**GCNT1 (Beta-1,3-galactosyl-O-glycosyl-glycoprotein beta-1,6-N-acetylglucosaminyltransferase) in Homo sapiens**

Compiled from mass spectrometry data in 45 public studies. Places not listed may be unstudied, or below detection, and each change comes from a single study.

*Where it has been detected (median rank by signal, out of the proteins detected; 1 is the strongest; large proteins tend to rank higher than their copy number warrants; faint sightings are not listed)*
  lymphoma cell lines — #3300 of 9100 (1 study)
  skeletal muscle fibers — #2000 of 3200 (1 study)
  trophectoderm-like cells — #3400 of 8600 (1 study)
  blood neutrophils — #2600 of 5000 (1 study)
  stem cell-derived islets — #2600 of 4700 (1 study)
  proximal tubular epithelial cells — #3000 of 6400 (1 study)
  naive pluripotent stem cells — #2900 of 4300 (1 study)
  jejunal enterocytes — #3500 of 6200 (1 study)
  BT-20 cells — #4100 of 8100 (1 study)
  iPSC-derived macrophages — #4500 of 9100 (1 study)
  cholangiocytes — #4200 of 7500 (1 study)
  bone marrow mesenchymal stem cells — #4000 of 7100 (1 study)
  osteoblasts — #4200 of 7100 (1 study)
  prostate cancer organoids — #4300 of 7100 (1 study)
  pancreatic islets — #4300 of 6900 (1 study)
  Ishikawa cells — #4300 of 6800 (1 study)
  jejunal mucosa — #4200 of 6400 (1 study)
  osteosarcoma cells — #4500 of 7100 (1 study)
  mesenchymal stem cells — #4800 of 7500 (1 study)
  GAMG cells — #4900 of 7400 (1 study)
  RKO cells — #5000 of 7400 (1 study)
  mammary xenograft tumor (Homo sapiens with Mus musculus) — #5400 of 8300 (1 study)
  KYSE-270 cells — #5600 of 8300 (1 study)
  HCT116 cells — #7400 of 11000 (1 study)

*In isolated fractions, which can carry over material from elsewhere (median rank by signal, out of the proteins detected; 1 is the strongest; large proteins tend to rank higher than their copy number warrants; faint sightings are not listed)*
  colorectal cancer organoids, culture medium — #260 of 3700 (1 study)
  keratinocytes, culture medium — #330 of 1200 (1 study)
  KM12L4a cells, culture medium — #720 of 2700 (1 study)

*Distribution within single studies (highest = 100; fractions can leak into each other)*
  HCC1954 cells 100, HCC1569 cells 59, MCF7 cells 49, SK-BR-3 cells 41, down to LCC2 cells 30
  HCC1419 cells 100, BT-20 cells 54, SUM149PT cells 49, MCF7 cells 49, down to MDA-MB-157 cells 24
  HCC2157 cells 100, MDA-MB-231 cells 86, HCC1599 cells 62, HCC1937 cells 41, down to MDA-MB-468 cells 26
  RPMI-8402 cells 100, MOLT-16 cells 54, NALM-6 cells 45, TALL-104 cells 42, down to DND-41 cells 13
  NCI-H1975 cells culture medium 100, NCI-H23 cells culture medium 40

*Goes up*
  22Rv1 prostate cancer cells vs benign RWPE-1 cells, both in MEM [human 22Rv1 prostate cancer cells vs human RWPE-1 benign prostate epithelial cells]: 1.8x (n=3)
  triple-negative breast tumor vs matched adjacent non-tumor tissue [surgically resected breast tissue from patients with triple-negative breast cancer]: 19x (n=9)
  colon tumour vs non-tumour mucosa [extracellular vesicles isolated from the interstitium of human colon tissue]: 1.7x (n=10)
  passage 0 vs day 17 of differentiation [human induced pluripotent stem cells differentiated into keratinocytes in culture]: 1.9x (n=5)
  day 4 of differentiation vs day 0 iPSCs [human Ff-I01 iPSCs differentiated into hepatocyte-like cells in 2D culture]: 2.1x (n=2)
  day 7 of differentiation vs day 0 iPSCs [human Ff-I01 iPSCs differentiated into hepatocyte-like cells in 2D culture]: 2.6x (n=3)
  day 13 of differentiation vs day 0 iPSCs [human Ff-I01 iPSCs differentiated into hepatocyte-like cells in 2D culture]: 2.4x (n=3)
  day 17 of differentiation vs day 0 iPSCs [human Ff-I01 iPSCs differentiated into hepatocyte-like cells in 2D culture]: 6.2x (n=2)
  day 21 of differentiation vs day 0 iPSCs [human Ff-I01 iPSCs differentiated into hepatocyte-like cells in 2D culture]: 5.8x (n=3)
  basal-out suspension culture vs Matrigel culture, both in differentiation medium for 6 days [human jejunal enteroids derived from adult stem cells]: 12x (n=4)
  apical-out suspension culture vs Matrigel culture, both in differentiation medium for 6 days [human jejunal enteroids derived from adult stem cells]: 24x (n=4)
  A-83-01 vs no inhibitor, both with TGFb [human LX2 hepatic stellate cells]: 1.6x (n=3)
  25% cell-free amniotic fluid vs none, both with TGFb [human LX2 hepatic stellate cells]: 2x (n=3)
  long-term estrogen deprivation vs parental regular medium [human MCF7 breast cancer cells]: 2.9x (n=3)
  DOT1L inhibitor plus EZH2 inhibitor vs DMSO [human OCI-Ly8 diffuse large B cell lymphoma cells]: 2.1x (n=4)
  40 nM bis-HTE-dd-cGAMP for 18 h vs untreated [human THP-1 monocytic cells]: 2.1x (n=4)

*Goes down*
  ITM2B knockdown vs control [migrasomes purified from human 786-O renal carcinoma cells]: 1.6x (n=3)
  3D bioreactor vs 2D plate culture, supermeres [conditioned medium of human DiFi colorectal cancer cells]: quantified only in Supermere 2D (n=3)
  AAV5 triple transfection (72 h) vs mock transfection [human FreeStyle 293-F (HEK293) suspension cells]: 6.1x (n=3)
  doxycycline-induced AFG3L2 E408Q vs uninduced (DMSO) [human HEK cells with inducible His-tagged AFG3L2]: 1.6x (n=5)
  live pathobiont cocktail (24 h) vs no treatment [preterm infant-derived intestinal epithelial organoid monolayers]: 1.7x (n=3)
  TGF-β1 (48 h) vs untreated [culture medium of human kidney PDGFRβ+ mesenchymal cells]: 1.4x (n=3)
  TGF-β1 (72 h) vs untreated [culture medium of human kidney PDGFRβ+ mesenchymal cells]: 1.7x (n=3)
  TGF-β1 (96 h) vs untreated [culture medium of human kidney PDGFRβ+ mesenchymal cells]: 1.7x (n=3)
  TGF-β1 vs untreated [conditioned medium of human LX-2 hepatic stellate cell line]: 1.7x (n=4)
  palbociclib (7 days) vs DMSO [serum-free culture medium of human MDA-MB-231 breast cancer cells]: 1.5x (n=3)
  2% DMSO vs N2B27 medium without DMSO [human naive pluripotent stem cells differentiated in 2D culture toward trophectoderm]: 2.1x

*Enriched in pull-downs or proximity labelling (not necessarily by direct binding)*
  biotinylated glycoproteins vs non-biotinylated background, parental cells [culture medium of human 293T cells]: quantified only in PAR secretome (n=4)

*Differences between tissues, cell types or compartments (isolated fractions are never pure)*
  supermeres vs extracellular vesicle pellet, 2D culture [conditioned medium of human DiFi colorectal cancer cells]: quantified only in Supermere 2D (n=3)